Protein content of whole kidney from naive and LCMV clone 13-infected female C57BL/6 mice (rows 1–269 of 4575)

Whole kidneys were taken from adult female C57BL/6 mice, either uninfected or infected intravenously with lymphocytic choriomeningitis virus (LCMV) clone 13. This strain persists and causes a chronic systemic infection. The profile pools animals sampled 1, 8 and 28 weeks after infection with age-matched naive controls. The kidney served as a non-lymphoid, encapsulated organ to compare with the eye and spleen.

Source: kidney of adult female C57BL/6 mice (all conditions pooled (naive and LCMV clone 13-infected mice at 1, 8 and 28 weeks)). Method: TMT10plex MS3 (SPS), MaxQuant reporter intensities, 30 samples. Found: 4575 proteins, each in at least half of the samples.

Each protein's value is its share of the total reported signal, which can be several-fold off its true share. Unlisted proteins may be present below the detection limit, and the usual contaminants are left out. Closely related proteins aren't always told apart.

symbol	protein	abundance (%)	found in
Alb	Albumin	2.7	30/30
Actb	Actin, cytoplasmic 1	2.1	30/30
Atp5f1a	ATP synthase F(1) complex subunit alpha, mitochondrial	1.6	30/30
Hba	Hemoglobin subunit alpha	1.5	30/30
Atp1a1	Sodium/potassium-transporting ATPase subunit alpha-1	1.4	30/30
Hbb-b1/Hbb-b2	Hemoglobin subunit beta-1	1.4	30/30
Atp5f1b	ATP synthase F(1) complex catalytic subunit beta, mitochondrial	1.1	30/30
Eno1	Alpha-enolase	0.82	30/30
Myh9	Myosin-9	0.76	30/30
Ass1	Argininosuccinate synthase	0.76	30/30
Aco2	Aconitate hydratase, mitochondrial	0.73	30/30
Lrp2	Low-density lipoprotein receptor-related protein 2	0.64	30/30
Mdh1	Malate dehydrogenase, cytoplasmic	0.62	30/30
H2bc12/H2bc4/H2bc9/…	Histone H2B type 1-K	0.6	20/30
Got2	Aspartate aminotransferase, mitochondrial	0.57	30/30
H4c1	Histone H4	0.57	30/30
Gapdh	Glyceraldehyde-3-phosphate dehydrogenase	0.56	30/30
Akr1a1	Aldo-keto reductase family 1 member A1	0.56	30/30
Hspa8	Heat shock cognate 71 kDa protein	0.56	30/30
Aldob	Fructose-bisphosphate aldolase B	0.54	30/30
Ldhb	L-lactate dehydrogenase B chain	0.54	30/30
Ehhadh	Peroxisomal bifunctional enzyme	0.53	30/30
Hspd1	60 kDa heat shock protein, mitochondrial	0.53	30/30
Pgk1	Phosphoglycerate kinase 1	0.52	30/30
Atp5f1c	ATP synthase F(1) complex subunit gamma, mitochondrial	0.51	30/30
Slc27a2	Long-chain fatty acid transport protein 2	0.51	30/30
Idh2	Isocitrate dehydrogenase [NADP], mitochondrial	0.48	30/30
Sptan1	Spectrin alpha chain, non-erythrocytic 1	0.46	30/30
Hadha	Trifunctional enzyme subunit alpha, mitochondrial	0.46	30/30
Sord	Sorbitol dehydrogenase	0.46	30/30
Aadat	Kynurenine/alpha-aminoadipate aminotransferase, mitochondrial	0.46	30/30
Slc25a5	ADP/ATP translocase 2	0.45	30/30
Prdx5	Peroxiredoxin-5, mitochondrial	0.45	30/30
Rida	2-iminobutanoate/2-iminopropanoate deaminase	0.43	30/30
Cltc	Clathrin heavy chain 1	0.4	30/30
Aldh6a1	Methylmalonate-semialdehyde/malonate-semialdehyde dehydrogenase [acylating], mitochondrial	0.39	30/30
Tf	Serotransferrin	0.38	30/30
Etfa	Electron transfer flavoprotein subunit alpha, mitochondrial	0.37	30/30
Acsm2	Acyl-coenzyme A synthetase ACSM2, mitochondrial	0.37	30/30
H2ac20/Hist2h2aa1	Histone H2A type 2-C	0.36	30/30
Tkt	Transketolase	0.36	30/30
Mdh2	Malate dehydrogenase, mitochondrial	0.36	30/30
Aldh2	Aldehyde dehydrogenase, mitochondrial	0.35	30/30
Hspa9	Stress-70 protein, mitochondrial	0.35	30/30
Sptbn1	Spectrin beta chain, non-erythrocytic 1	0.35	30/30
Actn4	Alpha-actinin-4	0.35	30/30
Atp1b1	Sodium/potassium-transporting ATPase subunit beta-1	0.35	30/30
Ndufs1	NADH-ubiquinone oxidoreductase 75 kDa subunit, mitochondrial	0.34	30/30
Mtco2	Cytochrome c oxidase subunit 2	0.34	30/30
Fbp1	Fructose-1,6-bisphosphatase 1	0.33	30/30
Tuba1b	Tubulin alpha-1B chain	0.33	30/30
Ezr	Ezrin	0.32	30/30
Eef1a1/Eef1a2	Elongation factor 1-alpha 1	0.32	30/30
Atp5pd	ATP synthase peripheral stalk subunit d, mitochondrial	0.32	30/30
Acat1	Acetyl-CoA acetyltransferase, mitochondrial	0.32	30/30
Cat	Catalase	0.31	30/30
P4hb	Protein disulfide-isomerase	0.3	30/30
Glud1	Glutamate dehydrogenase 1, mitochondrial	0.3	30/30
Cbr1	Carbonyl reductase [NADPH] 1	0.29	30/30
Pc	Pyruvate carboxylase, mitochondrial	0.29	30/30
Nnt	NAD(P) transhydrogenase, mitochondrial	0.29	30/30
Msn	Moesin	0.28	30/30
Calr	Calreticulin	0.27	30/30
Gstm1	Glutathione S-transferase Mu 1	0.27	30/30
Hadh	Hydroxyacyl-coenzyme A dehydrogenase, mitochondrial	0.27	30/30
Hao2	2-Hydroxyacid oxidase 2	0.27	30/30
Aldh1l1	Cytosolic 10-formyltetrahydrofolate dehydrogenase	0.26	30/30
Fh	Fumarate hydratase, mitochondrial	0.26	30/30
Tpi1	Triosephosphate isomerase	0.26	30/30
Idh1	Isocitrate dehydrogenase [NADP] cytoplasmic	0.26	30/30
Oxct1	Succinyl-CoA:3-ketoacid coenzyme A transferase 1, mitochondrial	0.26	30/30
Pdzk1	Na(+)/H(+) exchange regulatory cofactor NHE-RF3	0.26	30/30
Uqcrc2	Cytochrome b-c1 complex subunit 2, mitochondrial	0.25	30/30
Ogdh	2-oxoglutarate dehydrogenase complex component E1	0.25	30/30
Acadvl	Very long-chain specific acyl-CoA dehydrogenase, mitochondrial	0.25	30/30
Hsp90ab1	Heat shock protein HSP 90-beta	0.25	30/30
H3-3a/H3-5	Histone H3.3	0.24	30/30
Hspa5	Endoplasmic reticulum chaperone BiP	0.24	30/30
Aldh4a1	Delta-1-pyrroline-5-carboxylate dehydrogenase, mitochondrial	0.24	30/30
Flna	Filamin-A	0.24	30/30
Vil1	Villin-1	0.23	30/30
Tufm	Elongation factor Tu, mitochondrial	0.23	30/30
Anpep	Aminopeptidase N	0.23	30/30
Sdha	Succinate dehydrogenase [ubiquinone] flavoprotein subunit, mitochondrial	0.23	30/30
Flnb	Filamin-B	0.23	30/30
Immt	MICOS complex subunit Mic60	0.23	30/30
Ahcy	Adenosylhomocysteinase	0.22	30/30
Prdx1	Peroxiredoxin-1	0.22	30/30
Dld	Dihydrolipoyl dehydrogenase, mitochondrial	0.22	30/30
Ldha	L-lactate dehydrogenase A chain	0.22	30/30
Acadm	Medium-chain specific acyl-CoA dehydrogenase, mitochondrial	0.22	30/30
Cs	Citrate synthase, mitochondrial	0.22	30/30
Etfb	Electron transfer flavoprotein subunit beta	0.22	30/30
Vdac1	Non-selective voltage-gated ion channel VDAC1	0.22	30/30
Aifm1	Apoptosis-inducing factor 1, mitochondrial	0.22	30/30
Cryz	Quinone oxidoreductase	0.22	30/30
Gatm	Glycine amidinotransferase, mitochondrial	0.22	30/30
Nherf1	Na(+)/H(+) exchange regulatory cofactor NHE-RF1	0.21	30/30
Ppia	Peptidyl-prolyl cis-trans isomerase A	0.21	30/30
Sod1	Superoxide dismutase [Cu-Zn]	0.21	30/30
Tubb4b/Tubb4a	Tubulin beta-4B chain	0.21	30/30
Acaa2	3-ketoacyl-CoA thiolase, mitochondrial	0.21	30/30
Dync1h1	Cytoplasmic dynein 1 heavy chain 1	0.2	30/30
Vcp	Transitional endoplasmic reticulum ATPase	0.2	30/30
Q91V76	Ester hydrolase C11orf54 homolog	0.2	30/30
Slc25a4	ADP/ATP translocase 1	0.2	30/30
Pkm	Pyruvate kinase PKM	0.2	30/30
Tln1	Talin-1	0.19	30/30
Slc25a3	Solute carrier family 25 member 3	0.19	30/30
Eef2	Elongation factor 2	0.19	30/30
Calb1	Calbindin	0.19	30/30
Ivd	Isovaleryl-CoA dehydrogenase, mitochondrial	0.18	30/30
Selenbp1/Selenbp2	Methanethiol oxidase	0.18	30/30
Acsl1	Long-chain-fatty-acid--CoA ligase 1	0.18	30/30
Atp5po	ATP synthase peripheral stalk subunit OSCP, mitochondrial	0.18	30/30
Mthfd1	C-1-tetrahydrofolate synthase, cytoplasmic	0.17	30/30
Uqcrc1	Cytochrome b-c1 complex subunit 1, mitochondrial	0.17	30/30
Sod2	Superoxide dismutase [Mn], mitochondrial	0.17	30/30
Pdia3	Protein disulfide-isomerase A3	0.17	30/30
Hadhb	Trifunctional enzyme subunit beta, mitochondrial	0.17	30/30
Aldoa	Fructose-bisphosphate aldolase A	0.17	30/30
Vcl	Vinculin	0.16	30/30
Tpm3	Tropomyosin alpha-3 chain	0.16	30/30
Pdhb	Pyruvate dehydrogenase E1 component subunit beta, mitochondrial	0.16	30/30
Gpi	Glucose-6-phosphate isomerase	0.16	30/30
Atp6v1a	V-type proton ATPase catalytic subunit A	0.16	30/30
Pfn1	Profilin-1	0.15	30/30
Canx	Calnexin	0.15	30/30
Gsta2/Gsta1	Glutathione S-transferase A2	0.15	30/30
Ca2	Carbonic anhydrase 2	0.15	30/30
Glyat	Glycine N-acyltransferase	0.14	30/30
Pccb	Propionyl-CoA carboxylase beta chain, mitochondrial	0.14	30/30
Lmna	Prelamin-A/C	0.14	30/30
Suclg1	Succinate--CoA ligase [ADP/GDP-forming] subunit alpha, mitochondrial	0.14	30/30
Hsp90b1	Endoplasmin	0.14	30/30
Anxa5	Annexin A5	0.14	30/30
Aldh9a1	4-trimethylaminobutyraldehyde dehydrogenase	0.14	30/30
Pgam1	Phosphoglycerate mutase 1	0.14	30/30
Pcca	Propionyl-CoA carboxylase alpha chain, mitochondrial	0.14	30/30
Mep1a	Meprin A subunit alpha	0.14	30/30
Sdhb	Succinate dehydrogenase [ubiquinone] iron-sulfur subunit, mitochondrial	0.14	30/30
Rab1a	Ras-related protein Rab-1A	0.14	30/30
Cycs	Cytochrome c, somatic	0.13	30/30
Gdi2	Rab GDP dissociation inhibitor beta	0.13	30/30
Rps27a/Uba52/Ubb/…	Ubiquitin-ribosomal protein eS31 fusion protein	0.13	30/30
Aco1	Cytoplasmic aconitate hydratase	0.13	30/30
Cdc42	Cell division control protein 42 homolog	0.13	30/30
Lap3	Cytosol aminopeptidase	0.13	30/30
Sult1d1	Sulfotransferase 1 family member D1	0.13	30/30
Cfl1	Cofilin-1	0.13	30/30
Bphl	Serine hydrolase BPHL	0.13	30/30
Keg1	Glycine N-acyltransferase-like protein Keg1	0.12	30/30
Uqcrfs1	Cytochrome b-c1 complex subunit Rieske, mitochondrial	0.12	30/30
Hk1	Hexokinase-1	0.12	30/30
Ces1d	Carboxylesterase 1D	0.12	30/30
Gk	Glycerol kinase	0.12	30/30
Esd	S-formylglutathione hydrolase	0.12	30/30
Papss2	Bifunctional 3'-phosphoadenosine 5'-phosphosulfate synthase 2	0.12	30/30
Suclg2	Succinate--CoA ligase [GDP-forming] subunit beta, mitochondrial	0.12	30/30
Hagh	Hydroxyacylglutathione hydrolase, mitochondrial	0.12	30/30
Rplp0	Large ribosomal subunit protein uL10	0.12	30/30
Nme1	Nucleoside diphosphate kinase A	0.12	30/30
Prdx6	Peroxiredoxin-6	0.12	30/30
Calm3/Calm2/Calm1	Calmodulin-3	0.12	30/30
Cubn	Cubilin	0.12	30/30
Asl	Argininosuccinate lyase	0.12	30/30
Sucla2	Succinate--CoA ligase [ADP-forming] subunit beta, mitochondrial	0.12	30/30
Lrpprc	Leucine-rich PPR motif-containing protein, mitochondrial	0.12	30/30
Pzp	Pregnancy zone protein	0.12	30/30
Vim	Vimentin	0.12	30/30
Ywhae	14-3-3 protein epsilon	0.12	30/30
Anxa6	Annexin A6	0.12	30/30
Ak3	GTP:AMP phosphotransferase AK3, mitochondrial	0.12	30/30
Etfdh	Electron transfer flavoprotein-ubiquinone oxidoreductase, mitochondrial	0.12	30/30
Rdx	Radixin	0.11	30/30
Acy3	N-acyl-aromatic-L-amino acid amidohydrolase (carboxylate-forming)	0.11	30/30
Nme2	Nucleoside diphosphate kinase B	0.11	30/30
Pdia4	Protein disulfide-isomerase A4	0.11	30/30
Abat	4-aminobutyrate aminotransferase, mitochondrial	0.11	30/30
Park7	Parkinson disease protein 7 homolog	0.11	30/30
Hspe1	10 kDa heat shock protein, mitochondrial	0.11	30/30
Tkfc	Triokinase/FMN cyclase	0.11	30/30
Dab2	Disabled homolog 2	0.11	30/30
Aldh8a1	2-aminomuconic semialdehyde dehydrogenase	0.11	30/30
Ndrg1	Protein NDRG1	0.11	30/30
Atp5pb	ATP synthase peripheral stalk subunit b, mitochondrial	0.1	30/30
Taldo1	Transaldolase	0.1	30/30
Aldh7a1	Alpha-aminoadipic semialdehyde dehydrogenase	0.1	30/30
Nudt19	Acyl-coenzyme A diphosphatase NUDT19	0.1	30/30
Ywhaz	14-3-3 protein zeta/delta	0.1	30/30
Acta2/Actg2	Actin, aortic smooth muscle	0.1	20/30
Acadl	Long-chain specific acyl-CoA dehydrogenase, mitochondrial	0.1	30/30
Fah	Fumarylacetoacetase	0.1	30/30
Ndufs6	NADH dehydrogenase [ubiquinone] iron-sulfur protein 6, mitochondrial	0.1	30/30
Pdha1	Pyruvate dehydrogenase E1 component subunit alpha, somatic form, mitochondrial	0.1	30/30
Prdx2	Peroxiredoxin-2	0.1	30/30
Myl6	Myosin light polypeptide 6	0.1	30/30
H1-0	Histone H1.0	0.1	30/30
Vwa8	von Willebrand factor A domain-containing protein 8	0.1	30/30
H1-4	Histone H1.4	0.099	30/30
Aass	Alpha-aminoadipic semialdehyde synthase, mitochondrial	0.099	30/30
Rpl13	Large ribosomal subunit protein eL13	0.099	30/30
Tgm2	Protein-glutamine gamma-glutamyltransferase 2	0.099	30/30
Hnrnpa2b1	Heterogeneous nuclear ribonucleoproteins A2/B1	0.098	30/30
Eci1	Enoyl-CoA delta isomerase 1, mitochondrial	0.098	30/30
Myo6	Unconventional myosin-VI	0.097	30/30
Ndufa4	Cytochrome c oxidase subunit NDUFA4	0.096	30/30
Cndp2	Cytosolic non-specific dipeptidase	0.096	30/30
Akr1c21	Aldo-keto reductase family 1 member C21	0.096	30/30
C3	Complement C3	0.096	30/30
Dbt	Lipoamide acyltransferase component of branched-chain alpha-keto acid dehydrogenase complex, mitochondrial	0.095	30/30
Dlat	Dihydrolipoyllysine-residue acetyltransferase component of pyruvate dehydrogenase complex, mitochondrial	0.095	30/30
Uba1	Ubiquitin-like modifier-activating enzyme 1	0.095	30/30
Cryl1	Lambda-crystallin homolog	0.094	30/30
Acox1	Peroxisomal acyl-coenzyme A oxidase 1	0.094	30/30
Scp2	Sterol carrier protein 2	0.093	30/30
Ggt1	Glutathione hydrolase 1 proenzyme	0.093	30/30
Ndufv1	NADH dehydrogenase [ubiquinone] flavoprotein 1, mitochondrial	0.093	30/30
Idh3a	Isocitrate dehydrogenase [NAD] subunit alpha, mitochondrial	0.092	30/30
Mccc1	Methylcrotonoyl-CoA carboxylase subunit alpha, mitochondrial	0.092	30/30
Rps3a	Small ribosomal subunit protein eS1	0.091	30/30
Ppa2	Inorganic pyrophosphatase 2, mitochondrial	0.091	30/30
Bpnt1	3'(2'),5'-bisphosphate nucleotidase 1	0.091	30/30
Tuba4a	Tubulin alpha-4A chain	0.091	30/30
Acsm1	Acyl-coenzyme A synthetase ACSM1, mitochondrial	0.09	30/30
Rps6	Small ribosomal subunit protein eS6	0.089	30/30
Rps3	Small ribosomal subunit protein uS3	0.088	30/30
Cct8	T-complex protein 1 subunit theta	0.088	30/30
Hsp90aa1	Heat shock protein HSP 90-alpha	0.088	30/30
Anxa2	Annexin A2	0.088	30/30
Hmgb1	High mobility group protein B1	0.087	30/30
Hspg2	Basement membrane-specific heparan sulfate proteoglycan core protein	0.087	30/30
Echs1	Enoyl-CoA hydratase, mitochondrial	0.085	30/30
Mtarc2	Mitochondrial amidoxime reducing component 2	0.084	30/30
Myh11	Myosin-11	0.084	30/30
H3c2	Histone H3.2	0.083	30/30
Iqgap1	Ras GTPase-activating-like protein IQGAP1	0.083	30/30
Gpx1	Glutathione peroxidase 1	0.083	30/30
Hnrnpk	Heterogeneous nuclear ribonucleoprotein K	0.082	30/30
Hnrnpu	Heterogeneous nuclear ribonucleoprotein U	0.082	30/30
Cox5a	Cytochrome c oxidase subunit 5A, mitochondrial	0.082	30/30
Slc25a13	Electrogenic aspartate/glutamate antiporter SLC25A13, mitochondrial	0.082	30/30
Dpep1	Dipeptidase 1	0.082	30/30
Cotl1	Coactosin-like protein	0.082	30/30
Gatd3	Glutamine amidotransferase-like class 1 domain-containing protein 3, mitochondrial	0.081	30/30
Akr1b1	Aldo-keto reductase family 1 member B1	0.081	30/30
Kyat3	Kynurenine--oxoglutarate transaminase 3	0.081	30/30
Abcd3	ATP-binding cassette sub-family D member 3	0.08	30/30
Cisd1	CDGSH iron-sulfur domain-containing protein 1	0.08	30/30
Slc25a10	Mitochondrial dicarboxylate carrier	0.08	30/30
Cpt2	Carnitine O-palmitoyltransferase 2, mitochondrial	0.08	30/30
Atp2a2	Sarcoplasmic/endoplasmic reticulum calcium ATPase 2	0.08	30/30
Gpd1	Glycerol-3-phosphate dehydrogenase [NAD(+)], cytoplasmic	0.08	30/30
Gsn	Gelsolin	0.079	30/30
Pgm1	Phosphoglucomutase-1	0.079	30/30
Decr1	2,4-dienoyl-CoA reductase [(3E)-enoyl-CoA-producing], mitochondrial	0.078	30/30
Gstt1	Glutathione S-transferase theta-1	0.078	30/30
Hsd17b4	Peroxisomal multifunctional enzyme type 2	0.078	30/30
Hibadh	3-hydroxyisobutyrate dehydrogenase, mitochondrial	0.078	30/30
Vdac2	Non-selective voltage-gated ion channel VDAC2	0.078	30/30
Fasn	Fatty acid synthase	0.077	30/30
Rpl7a	Large ribosomal subunit protein eL8	0.077	30/30
Actn1	Alpha-actinin-1	0.076	30/30
Crot	Peroxisomal carnitine O-octanoyltransferase	0.076	30/30
Acaa1a	3-ketoacyl-CoA thiolase A, peroxisomal	0.076	30/30
Acads	Short-chain specific acyl-CoA dehydrogenase, mitochondrial	0.075	30/30
Cox5b	Cytochrome c oxidase subunit 5B, mitochondrial	0.074	30/30
Cth	Cystathionine gamma-lyase	0.074	30/30
Als2	Alsin	0.074	30/30

Near the top are proteins typical of the proximal tubule, including the endocytic receptor megalin (Lrp2), fatty-acid handling enzymes (Slc27a2, Acsm2, Ehhadh) and gluconeogenic enzymes (Aldob, Fbp1). Mitochondrial ATP synthase subunits and the sodium pump Atp1a1 also rank highly, in line with the heavy transport load of tubules. Albumin, transferrin and hemoglobin come from blood and filtrate held in the unperfused organ.